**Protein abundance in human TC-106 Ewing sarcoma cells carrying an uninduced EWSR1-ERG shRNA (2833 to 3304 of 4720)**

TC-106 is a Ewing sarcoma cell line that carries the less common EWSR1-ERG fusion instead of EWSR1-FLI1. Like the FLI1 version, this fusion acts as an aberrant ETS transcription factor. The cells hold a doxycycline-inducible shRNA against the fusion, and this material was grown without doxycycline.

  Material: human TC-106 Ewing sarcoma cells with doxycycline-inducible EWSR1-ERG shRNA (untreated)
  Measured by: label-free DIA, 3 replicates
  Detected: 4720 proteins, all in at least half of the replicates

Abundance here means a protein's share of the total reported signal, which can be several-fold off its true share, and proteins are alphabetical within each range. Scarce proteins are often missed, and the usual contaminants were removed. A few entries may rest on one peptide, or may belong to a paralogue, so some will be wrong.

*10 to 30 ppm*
  AATF – Protein AATF
  ABHD14B – Putative protein-lysine deacylase ABHD14B
  ABI1 – Abl interactor 1
  ACADVL – Very long-chain specific acyl-CoA dehydrogenase, mitochondrial
  ACSF2 – Medium-chain acyl-CoA ligase ACSF2, mitochondrial
  ACSL1 – Long-chain-fatty-acid--CoA ligase 1
  ACSL4 – Long-chain-fatty-acid--CoA ligase 4
  ACTN2 – Alpha-actinin-2
  ADCY6 – Adenylate cyclase type 6
  ADGRE5 – Adhesion G protein-coupled receptor E5
  ADPRS – ADP-ribosylhydrolase ARH3
  AGRN – Agrin
  AGTRAP – Type-1 angiotensin II receptor-associated protein
  ALDH2 – Aldehyde dehydrogenase, mitochondrial
  ALPL – Alkaline phosphatase, tissue-nonspecific isozyme
  ANTXR1 – Anthrax toxin receptor 1
  AP2S1 – AP-2 complex subunit sigma
  AP3S1 – AP-3 complex subunit sigma-1
  APOO – MICOS complex subunit MIC26
  ARHGEF25 – Rho guanine nucleotide exchange factor 25
  ARID1B – AT-rich interactive domain-containing protein 1B
  ARL6IP5 – PRA1 family protein 3
  ARMC1 – Armadillo repeat-containing protein 1
  ARMC8 – Armadillo repeat-containing protein 8
  AS3MT – Arsenite methyltransferase
  ASF1A – Histone chaperone ASF1A
  ASF1B – Histone chaperone ASF1B
  ASPSCR1 – Tether containing UBX domain for GLUT4
  ATG16L1 – Autophagy-related protein 16-1
  ATP2B1 – Plasma membrane calcium-transporting ATPase 1
  ATP4A – Potassium-transporting ATPase alpha chain 1
  ATP5MJ – ATP synthase F(0) complex subunit j, mitochondrial
  ATP6AP1 – V-type proton ATPase subunit S1
  ATP6V1F – V-type proton ATPase subunit F
  ATRX – Transcriptional regulator ATRX
  BABAM1 – BRISC and BRCA1-A complex member 1
  BCAS2 – Pre-mRNA-splicing factor SPF27
  BCL2L12 – Bcl-2-like protein 12
  BPGM – Bisphosphoglycerate mutase
  BRAT1 – Integrator complex assembly factor BRAT1
  BRD9 – Bromodomain-containing protein 9
  BROX – BRO1 domain-containing protein BROX
  BUD23 – 18S rRNA (guanine-N(7))-methyltransferase
  BUD31 – Protein BUD31 homolog
  C11orf54 – Ester hydrolase C11orf54
  C8orf33 – UPF0488 protein C8orf33
  CAMK2D – Calcium/calmodulin-dependent protein kinase type II subunit delta
  CBX8 – Chromobox protein homolog 8
  CCDC43 – Coiled-coil domain-containing protein 43
  CCDC97 – Coiled-coil domain-containing protein 97
  CD109 – CD109 antigen
  CD163L1 – Scavenger receptor cysteine-rich type 1 protein M160
  CD276 – CD276 antigen
  CDKAL1 – Threonylcarbamoyladenosine tRNA methylthiotransferase
  CDKN2AIP – CDKN2A-interacting protein
  CENPH – Centromere protein H
  CEP152 – Centrosomal protein of 152 kDa
  CEP170 – Centrosomal protein of 170 kDa
  CERS2 – Ceramide synthase 2
  CFAP20 – Cilia- and flagella-associated protein 20
  CHLSN – Protein cholesin
  CHMP1B – Charged multivesicular body protein 1b
  CHMP3 – Charged multivesicular body protein 3
  CHP1 – Calcineurin B homologous protein 1
  CHRAC1 – Chromatin accessibility complex protein 1
  CIAO2B – Cytosolic iron-sulfur assembly component 2B
  CLASP2 – CLIP-associating protein 2
  CLCC1 – Chloride channel CLIC-like protein 1
  CLPB – Mitochondrial disaggregase
  CLTCL1 – Clathrin heavy chain 2
  CMSS1 – Protein CMSS1
  CNBP – CCHC-type zinc finger nucleic acid binding protein
  CNKSR2 – Connector enhancer of kinase suppressor of ras 2
  CNOT2 – CCR4-NOT transcription complex subunit 2
  CNPY3 – Protein canopy homolog 3
  CNTRL – Centriolin
  COG4 – Conserved oligomeric Golgi complex subunit 4
  COMMD8 – COMM domain-containing protein 8
  CORO7 – Coronin-7
  COX5B – Cytochrome c oxidase subunit 5B, mitochondrial
  CPB2 – Carboxypeptidase B2
  CPOX – Oxygen-dependent coproporphyrinogen-III oxidase, mitochondrial
  CREBRF – CREB3 regulatory factor
  CRIM1 – Cysteine-rich motor neuron 1 protein
  CRYZL1 – Quinone oxidoreductase-like protein 1
  CSRP3 – Cysteine and glycine-rich protein 3
  CSTF2T – Cleavage stimulation factor subunit 2 tau variant
  CTBP2 – C-terminal-binding protein 2
  CTNNA2 – Catenin alpha-2
  CUL7 – Cullin-7
  CUX1 – Homeobox protein cut-like 1
  CWC15 – Spliceosome-associated protein CWC15 homolog
  DAPK1 – Death-associated protein kinase 1
  DCPS – m7GpppX diphosphatase
  DDX10 – Probable ATP-dependent RNA helicase DDX10
  DDX19A – ATP-dependent RNA helicase DDX19A
  DDX20 – Probable ATP-dependent RNA helicase DDX20
  DDX28 – Probable ATP-dependent RNA helicase DDX28
  DDX3Y – ATP-dependent RNA helicase DDX3Y
  DDX49 – Probable ATP-dependent RNA helicase DDX49
  DENND2A – DENN domain-containing protein 2A
  DHCR7 – 7-dehydrocholesterol reductase
  DICER1 – Endoribonuclease Dicer
  DNAH9 – Dynein axonemal heavy chain 9
  DNMBP – Dynamin-binding protein
  DNPH1 – 5-hydroxymethyl-dUMP N-hydrolase
  DOCK7 – Dedicator of cytokinesis protein 7
  DPF2 – Zinc finger protein ubi-d4
  DR1 – Protein Dr1
  DRG2 – Developmentally-regulated GTP-binding protein 2
  DTD1 – D-aminoacyl-tRNA deacylase 1
  DYNLRB1 – Dynein light chain roadblock-type 1
  ECI1 – Enoyl-CoA delta isomerase 1, mitochondrial
  ECI2 – Enoyl-CoA delta isomerase 2
  EFL1 – Elongation factor-like GTPase 1
  EIF3C – Eukaryotic translation initiation factor 3 subunit C
  ELOVL5 – Very long chain fatty acid elongase 5
  EMC2 – ER membrane protein complex subunit 2
  EMC7 – Endoplasmic reticulum membrane protein complex subunit 7
  EPM2AIP1 – EPM2A-interacting protein 1
  EPN1 – Epsin-1
  EPS15 – Epidermal growth factor receptor substrate 15
  ERBIN – Erbin
  ETHE1 – Persulfide dioxygenase ETHE1, mitochondrial
  EXOSC4 – Exosome complex component RRP41
  EXOSC5 – Exosome complex component RRP46
  EZH2 – Histone-lysine N-methyltransferase EZH2
  FADS1 – Acyl-CoA (8-3)-desaturase
  FAM120B – Constitutive coactivator of peroxisome proliferator-activated receptor gamma
  FASTKD2 – FAST kinase domain-containing protein 2, mitochondrial
  FBLN1 – Fibulin-1
  FBXL18 – F-box/LRR-repeat protein 18
  FBXO3 – F-box only protein 3
  FHL3 – Four and a half LIM domains protein 3
  FIP1L1 – Pre-mRNA 3'-end-processing factor FIP1
  FIS1 – Mitochondrial fission 1 protein
  FKBP14 – Peptidyl-prolyl cis-trans isomerase FKBP14
  FLOT1 – Flotillin-1
  FLOT2 – Flotillin-2
  FRYL – Protein furry homolog-like
  FTSJ1 – tRNA (cytidine(32)/guanosine(34)-2'-O)-methyltransferase
  GABARAPL2 – Gamma-aminobutyric acid receptor-associated protein-like 2
  GADD45GIP1 – Large ribosomal subunit protein mL64
  GALNT2 – Polypeptide N-acetylgalactosaminyltransferase 2
  GCA – Grancalcin
  GCDH – Glutaryl-CoA dehydrogenase, mitochondrial
  GCLC – Glutamate--cysteine ligase catalytic subunit
  GCLM – Glutamate--cysteine ligase regulatory subunit
  GDAP1 – Ganglioside-induced differentiation-associated protein 1
  GGA2 – ADP-ribosylation factor-binding protein GGA2
  GID8 – Glucose-induced degradation protein 8 homolog
  GINS4 – DNA replication complex GINS protein SLD5
  GNB4 – Guanine nucleotide-binding protein subunit beta-4
  GNPAT – Dihydroxyacetone phosphate acyltransferase
  GRK2 – Beta-adrenergic receptor kinase 1
  GTF3C5 – General transcription factor 3C polypeptide 5
  GTSE1 – G2 and S phase-expressed protein 1
  GXYLT1 – Glucoside xylosyltransferase 1
  GYS1 – Glycogen [starch] synthase, muscle
  HDAC7 – Histone deacetylase 7
  HEATR3 – HEAT repeat-containing protein 3
  HIF1AN – Hypoxia-inducible factor 1-alpha inhibitor
  HIKESHI – Protein Hikeshi
  HINT2 – Adenosine 5'-monophosphoramidase HINT2
  HIP1 – Huntingtin-interacting protein 1
  HK1 – Hexokinase-1
  HMGA2 – High mobility group protein HMGI-C
  HMGN5 – High mobility group nucleosome-binding domain-containing protein 5
  HOOK1 – Protein Hook homolog 1
  IER3IP1 – Immediate early response 3-interacting protein 1
  IFT172 – Intraflagellar transport protein 172 homolog
  IFT88 – Intraflagellar transport protein 88 homolog
  IGBP1 – Immunoglobulin-binding protein 1
  IGSF3 – Immunoglobulin superfamily member 3
  IL1RAP – Interleukin-1 receptor accessory protein
  IMP3 – U3 small nucleolar ribonucleoprotein protein IMP3
  IMP4 – U3 small nucleolar ribonucleoprotein protein IMP4
  INTS7 – Integrator complex subunit 7
  IRF2BP1 – Interferon regulatory factor 2-binding protein 1
  IRF6 – Interferon regulatory factor 6
  IRGQ – Immunity-related GTPase family Q protein
  ISY1 – Pre-mRNA-splicing factor ISY1 homolog
  ITGAV – Integrin alpha-V
  ITGB5 – Integrin beta-5
  ITK – Tyrosine-protein kinase ITK/TSK
  JAK1 – Tyrosine-protein kinase JAK1
  KIF20A – Kinesin-like protein KIF20A
  KIFC1 – Kinesin-like protein KIFC1
  KLC2 – Kinesin light chain 2
  KRI1 – Protein KRI1 homolog
  L2HGDH – L-2-hydroxyglutarate dehydrogenase, mitochondrial
  LAMA2 – Laminin subunit alpha-2
  LANCL2 – LanC-like protein 2
  LCLAT1 – Lysocardiolipin acyltransferase 1
  LCMT1 – Leucine carboxyl methyltransferase 1
  LEMD2 – LEM domain-containing protein 2
  LMAN2L – VIP36-like protein
  LNPEP – Leucyl-cystinyl aminopeptidase
  LPCAT3 – Lysophospholipid acyltransferase 5
  LRPAP1 – Alpha-2-macroglobulin receptor-associated protein
  LRRC57 – Leucine-rich repeat-containing protein 57
  LRRC8C – Volume-regulated anion channel subunit LRRC8C
  LRWD1 – Leucine-rich repeat and WD repeat-containing protein 1
  LSM3 – U6 snRNA-associated Sm-like protein LSm3
  LSM8 – U6 snRNA-associated Sm-like protein LSm8
  LYZ – Lysozyme C
  MAB21L4 – Protein mab-21-like 4
  MAD1L1 – Mitotic spindle assembly checkpoint protein MAD1
  MANF – Mesencephalic astrocyte-derived neurotrophic factor
  MAP4K2 – Mitogen-activated protein kinase kinase kinase kinase 2
  MAP7D1 – MAP7 domain-containing protein 1
  MAPK14 – Mitogen-activated protein kinase 14
  MARCHF5 – E3 ubiquitin-protein ligase MARCHF5
  MBOAT7 – Membrane-bound acylglycerophosphatidylinositol O-acyltransferase MBOAT7
  METTL16 – RNA N(6)-adenosine-methyltransferase METTL16
  METTL3 – N(6)-adenosine-methyltransferase catalytic subunit METTL3
  MFN2 – Mitofusin-2
  MLF2 – Myeloid leukemia factor 2
  MLH1 – DNA mismatch repair protein Mlh1
  MMRN2 – Multimerin-2
  MON2 – Protein MON2 homolog
  MPDU1 – Mannose-P-dolichol utilization defect 1 protein
  MRFAP1 – MORF4 family-associated protein 1
  MRPL14 – Large ribosomal subunit protein uL14m
  MRPL16 – Large ribosomal subunit protein uL16m
  MRPL18 – Large ribosomal subunit protein uL18m
  MRPL20 – Large ribosomal subunit protein bL20m
  MRPL33 – Large ribosomal subunit protein bL33m
  MRPL43 – Large ribosomal subunit protein mL43
  MRPL53 – Large ribosomal subunit protein mL53
  MRPS16 – Small ribosomal subunit protein bS16m
  MRPS17 – Small ribosomal subunit protein uS17m
  MRPS31 – Small ribosomal subunit protein mS31
  MRPS35 – Small ribosomal subunit protein mS35
  MRRF – Ribosome-recycling factor, mitochondrial
  MT-ATP8 – ATP synthase F(0) complex subunit 8
  MTCH1 – Mitochondrial carrier homolog 1
  MTFP1 – Mitochondrial fission process protein 1
  MXRA7 – Matrix-remodeling-associated protein 7
  MYCBP – c-Myc-binding protein
  MYO1D – Unconventional myosin-Id
  MYO5C – Unconventional myosin-Vc
  NAGK – N-acetyl-D-glucosamine kinase
  NAPG – Gamma-soluble NSF attachment protein
  NCAM2 – Neural cell adhesion molecule 2
  NCAPD3 – Condensin-2 complex subunit D3
  NCBP2 – Nuclear cap-binding protein subunit 2
  NDUFA6 – NADH dehydrogenase [ubiquinone] 1 alpha subcomplex subunit 6
  NDUFB3 – NADH dehydrogenase [ubiquinone] 1 beta subcomplex subunit 3
  NDUFB9 – NADH dehydrogenase [ubiquinone] 1 beta subcomplex subunit 9
  NECAP2 – Adaptin ear-binding coat-associated protein 2
  NEDD1 – Protein NEDD1
  NEDD8 – Ubiquitin-like protein NEDD8
  NELFA – Negative elongation factor A
  NELFE – Negative elongation factor E
  NEU2 – Sialidase-2
  NF1 – Neurofibromin
  NIT1 – Deaminated glutathione amidase
  NMD3 – 60S ribosomal export protein NMD3
  NME4 – Nucleoside diphosphate kinase, mitochondrial
  NOL7 – U3 small nucleolar RNA-associated protein NOL7
  NOL9 – Polynucleotide 5'-hydroxyl-kinase NOL9
  NOP10 – H/ACA ribonucleoprotein complex subunit 3
  NOP9 – Nucleolar protein 9
  NPAT – Protein NPAT
  NPTN – Neuroplastin
  NT5C3A – Cytosolic 5'-nucleotidase 3A
  NT5DC2 – 5'-nucleotidase domain-containing protein 2
  NTPCR – Cancer-related nucleoside-triphosphatase
  NUFIP2 – FMR1-interacting protein NUFIP2
  OGFOD1 – Prolyl 3-hydroxylase OGFOD1
  OSBPL10 – Oxysterol-binding protein-related protein 10
  OSTC – Oligosaccharyltransferase complex subunit OSTC
  OTULIN – Ubiquitin thioesterase otulin
  PACSIN2 – Protein kinase C and casein kinase substrate in neurons protein 2
  PAK1 – Serine/threonine-protein kinase PAK 1
  PAK4 – Serine/threonine-protein kinase PAK 4
  PAPSS2 – Bifunctional 3'-phosphoadenosine 5'-phosphosulfate synthase 2
  PARVA – Alpha-parvin
  PAXBP1 – PAX3- and PAX7-binding protein 1
  PCLAF – PCNA-associated factor
  PCNT – Pericentrin
  PDCD2L – Programmed cell death protein 2-like
  PDCD4 – Programmed cell death protein 4
  PDHX – Pyruvate dehydrogenase protein X component, mitochondrial
  PDLIM4 – PDZ and LIM domain protein 4
  PDXP – Chronophin
  PDYN – Proenkephalin-B
  PEX14 – Peroxisomal membrane protein PEX14
  PFDN6 – Prefoldin subunit 6
  PHC2 – Polyhomeotic-like protein 2
  PHF5A – PHD finger-like domain-containing protein 5A
  PIGK – GPI-anchor transamidase
  PIGU – GPI-anchor transamidase component PIGU
  PIK3CD – Phosphatidylinositol 4,5-bisphosphate 3-kinase catalytic subunit delta isoform
  PIK3R4 – Phosphoinositide 3-kinase regulatory subunit 4
  PIR – Pirin
  PITHD1 – PITH domain-containing protein 1
  PITPNA – Phosphatidylinositol transfer protein alpha isoform
  PLCH1 – 1-phosphatidylinositol 4,5-bisphosphate phosphodiesterase eta-1
  PLCH2 – 1-phosphatidylinositol 4,5-bisphosphate phosphodiesterase eta-2
  PLEK – Pleckstrin
  PLP2 – Proteolipid protein 2
  PNO1 – RNA-binding protein PNO1
  POLR1E – DNA-directed RNA polymerase I subunit RPA49
  POLR2G – DNA-directed RNA polymerase II subunit RPB7
  POLR2L – DNA-directed RNA polymerases I, II, and III subunit RPABC5
  PPAN – Suppressor of SWI4 1 homolog
  PPFIA1 – Liprin-alpha-1
  PPIH – Peptidyl-prolyl cis-trans isomerase H
  PPIL4 – Peptidyl-prolyl cis-trans isomerase-like 4
  PPP1R14B – Protein phosphatase 1 regulatory subunit 14B
  PPP2R1B – Serine/threonine-protein phosphatase 2A 65 kDa regulatory subunit A beta isoform
  PPP2R5C – Serine/threonine-protein phosphatase 2A 56 kDa regulatory subunit gamma isoform
  PPP4R1 – Serine/threonine-protein phosphatase 4 regulatory subunit 1
  PPP4R3A – Serine/threonine-protein phosphatase 4 regulatory subunit 3A
  PRC1 – Protein regulator of cytokinesis 1
  PREPL – Prolyl endopeptidase-like
  PRKCD – Protein kinase C delta type
  PRKCI – Protein kinase C iota type
  PROS1 – Vitamin K-dependent protein S
  PRPF38A – Pre-mRNA-splicing factor 38A
  PRUNE2 – Protein prune homolog 2
  PSMG2 – Proteasome assembly chaperone 2
  PTPRB – Receptor-type tyrosine-protein phosphatase beta
  PUM1 – Pumilio homolog 1
  RAB5B – Ras-related protein Rab-5B
  RAB8A – Ras-related protein Rab-8A
  RABGGTB – Geranylgeranyl transferase type-2 subunit beta
  RACGAP1 – Rac GTPase-activating protein 1
  RAP1B – Ras-related protein Rap-1b
  RAPGEF6 – Rap guanine nucleotide exchange factor 6
  RASA1 – Ras GTPase-activating protein 1
  RASSF5 – Ras association domain-containing protein 5
  RBBP6 – E3 ubiquitin-protein ligase RBBP6
  RBM15 – RNA-binding protein 15
  RBM19 – Probable RNA-binding protein 19
  RBM42 – RNA-binding protein 42
  RBM5 – RNA-binding protein 5
  RENBP – N-acylglucosamine 2-epimerase
  RER1 – Protein RER1
  REXO2 – Oligoribonuclease, mitochondrial
  RHOC – Rho-related GTP-binding protein RhoC
  RHOT1 – Mitochondrial Rho GTPase 1
  RING1 – E3 ubiquitin-protein ligase RING1
  RIOK1 – Serine/threonine-protein kinase RIO1
  RIOK2 – Serine/threonine-protein kinase RIO2
  RPAP1 – RNA polymerase II-associated protein 1
  RPE65 – Retinoid isomerohydrolase
  RPL26L1 – Ribosomal protein uL24-like
  RPL37 – Large ribosomal subunit protein eL37
  RPRD1A – Regulation of nuclear pre-mRNA domain-containing protein 1A
  RSF1 – Remodeling and spacing factor 1
  RSL24D1 – Probable ribosome biogenesis protein RLP24
  RTCA – RNA 3'-terminal phosphate cyclase
  RUFY1 – RUN and FYVE domain-containing protein 1
  S100A11 – Protein S100-A11
  S100A13 – Protein S100-A13
  SCAMP1 – Secretory carrier-associated membrane protein 1
  SCPEP1 – Retinoid-inducible serine carboxypeptidase
  SDF4 – 45 kDa calcium-binding protein
  SEC11C – Signal peptidase complex catalytic subunit SEC11C
  SEC24B – Protein transport protein Sec24B
  SEC62 – Translocation protein SEC62
  SEMA3B – Semaphorin-3B
  SEPTIN5 – Septin-5
  SERPINE1 – Plasminogen activator inhibitor 1
  SETX – Probable helicase senataxin
  SGTB – Small glutamine-rich tetratricopeptide repeat-containing protein beta
  SH3D19 – SH3 domain-containing protein 19
  SHOC2 – Leucine-rich repeat protein SHOC-2
  SHTN1 – Shootin-1
  SIRPA – Tyrosine-protein phosphatase non-receptor type substrate 1
  SLC12A7 – Solute carrier family 12 member 7
  SLC25A10 – Mitochondrial dicarboxylate carrier
  SLC2A6 – Solute carrier family 2, facilitated glucose transporter member 6
  SLC30A1 – Proton-coupled zinc antiporter SLC30A1
  SLC5A6 – Sodium-dependent multivitamin transporter
  SLFN11 – Schlafen family member 11
  SLTM – SAFB-like transcription modulator
  SLX9 – Ribosome biogenesis protein SLX9 homolog
  SMARCD2 – SWI/SNF-related matrix-associated actin-dependent regulator of chromatin subfamily D member 2
  SMC5 – Structural maintenance of chromosomes protein 5
  SMPD1 – Sphingomyelin phosphodiesterase
  SMPD4 – Sphingomyelin phosphodiesterase 4
  SOD2 – Superoxide dismutase [Mn], mitochondrial
  SPATA16 – Spermatogenesis-associated protein 16
  SPATS2 – Spermatogenesis-associated serine-rich protein 2
  SPRYD4 – SPRY domain-containing protein 4
  SPTLC2 – Serine palmitoyltransferase 2
  SRPK1 – SRSF protein kinase 1
  SRPRA – Signal recognition particle receptor subunit alpha
  SSU72 – RNA polymerase II subunit A C-terminal domain phosphatase SSU72
  STAT2 – Signal transducer and activator of transcription 2
  STRN3 – Striatin-3
  STX4 – Syntaxin-4
  STX8 – Syntaxin-8
  SUMO1 – Small ubiquitin-related modifier 1
  SUMO2 – Small ubiquitin-related modifier 2
  SUN1 – SUN domain-containing protein 1
  SUN2 – SUN domain-containing protein 2
  SYAP1 – Synapse-associated protein 1
  SYNJ2BP – Synaptojanin-2-binding protein
  SYT1 – Synaptotagmin-1
  TAB1 – TGF-beta-activated kinase 1 and MAP3K7-binding protein 1
  TAF1 – Transcription initiation factor TFIID subunit 1
  TBC1D4 – TBC1 domain family member 4
  TERF2IP – Telomeric repeat-binding factor 2-interacting protein 1
  TEX264 – Testis-expressed protein 264
  TGFB1 – Transforming growth factor beta-1 proprotein
  THUMPD3 – tRNA (guanine(6)-N(2))-methyltransferase THUMP3
  THYN1 – Thymocyte nuclear protein 1
  TLR2 – Toll-like receptor 2
  TMED4 – Transmembrane emp24 domain-containing protein 4
  TMEM30A – Cell cycle control protein 50A
  TMT1A – Thiol S-methyltransferase TMT1A
  TMTC3 – Protein O-mannosyl-transferase TMTC3
  TMX4 – Thioredoxin-related transmembrane protein 4
  TOE1 – Target of EGR1 protein 1
  TP53RK – EKC/KEOPS complex subunit TP53RK
  TPP1 – Tripeptidyl-peptidase 1
  TPRN – Taperin
  TRAPPC3 – Trafficking protein particle complex subunit 3
  TRIM16 – Tripartite motif-containing protein 16
  TRIM23 – E3 ubiquitin-protein ligase TRIM23
  TRIM36 – E3 ubiquitin-protein ligase TRIM36
  TRMT1L – tRNA (guanine(27)-N(2))-dimethyltransferase
  TRMT2B – tRNA (uracil-5-)-methyltransferase homolog B
  TRNT1 – CCA tRNA nucleotidyltransferase 1, mitochondrial
  TSC2 – Tuberin
  TSG101 – Tumor susceptibility gene 101 protein
  TSNAX – Translin-associated protein X
  TTC27 – Tetratricopeptide repeat protein 27
  TTI1 – TELO2-interacting protein 1 homolog
  TUBGCP2 – Gamma-tubulin complex component 2
  TUSC3 – Dolichyl-diphosphooligosaccharide--protein glycosyltransferase subunit TUSC3
  UAP1L1 – UDP-N-acetylhexosamine pyrophosphorylase-like protein 1
  UBE2G2 – Ubiquitin-conjugating enzyme E2 G2
  UBE2H – Ubiquitin-conjugating enzyme E2 H
  UBE2R2 – Ubiquitin-conjugating enzyme E2 R2
  UBE4B – Ubiquitin conjugation factor E4 B
  UBQLN1 – Ubiquilin-1
  UBQLN2 – Ubiquilin-2
  UCHL3 – Ubiquitin carboxyl-terminal hydrolase isozyme L3
  UCK2 – Uridine-cytidine kinase 2
  UIMC1 – BRCA1-A complex subunit RAP80
  UNG – Uracil-DNA glycosylase
  USP19 – Ubiquitin carboxyl-terminal hydrolase 19
  UTP6 – U3 small nucleolar RNA-associated protein 6 homolog
  VASN – Vasorin
  VPS18 – Vacuolar protein sorting-associated protein 18 homolog
  VPS33B – Vacuolar protein sorting-associated protein 33B
  VPS39 – Vam6/Vps39-like protein
  VPS45 – Vacuolar protein sorting-associated protein 45
  WASF2 – Actin-binding protein WASF2
  WASHC4 – WASH complex subunit 4
  WDR46 – WD repeat-containing protein 46
  WDR6 – tRNA (34-2'-O)-methyltransferase regulator WDR6
  WDR75 – WD repeat-containing protein 75
  WDR76 – WD repeat-containing protein 76
  XPNPEP3 – Xaa-Pro aminopeptidase 3
  XPO6 – Exportin-6
  XRCC1 – DNA repair protein XRCC1
  YY1 – Transcriptional repressor protein YY1
  ZBTB11 – Zinc finger and BTB domain-containing protein 11
  ZC3HC1 – Zinc finger C3HC-type protein 1
  ZCCHC3 – Zinc finger CCHC domain-containing protein 3
  ZMYM3 – Zinc finger MYM-type protein 3
  ZNF277 – Zinc finger protein 277
  ZNF444 – Zinc finger protein 444
  ZNHIT6 – Box C/D snoRNA protein 1
  ZW10 – Centromere/kinetochore protein zw10 homolog